FTN_1444 – Ornithine cyclodeaminase in Francisella tularensis

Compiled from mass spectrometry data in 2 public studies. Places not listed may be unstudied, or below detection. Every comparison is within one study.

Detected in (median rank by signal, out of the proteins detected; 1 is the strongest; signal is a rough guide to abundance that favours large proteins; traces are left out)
cultured cells — #140 of 1300 (1 study)

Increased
lpxD1 null mutant vs wild type, both at 21 °C [membrane-enriched fraction of Francisella tularensis subsp. novicida U112 cultures]: 2.8x (n=3)

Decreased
lpxD1 null mutant vs wild type, both at 25 °C [membrane-enriched fraction of Francisella tularensis subsp. novicida U112 cultures]: 1.5x (n=3)
lpxL null mutant vs wild type, both at 21 °C [membrane-enriched fraction of Francisella tularensis subsp. novicida U112 cultures]: 1.8x (n=3)